4-Methylhexanoic acid

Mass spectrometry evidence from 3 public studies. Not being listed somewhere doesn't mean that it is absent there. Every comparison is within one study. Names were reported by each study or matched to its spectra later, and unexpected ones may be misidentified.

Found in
- feces (Mus musculus)  1 study
- feces (Mus musculus with Limosilactobacillus reuteri)  1 study
- blood serum (Mus musculus)  1 study
- rumen fluid (Ovis aries)  1 study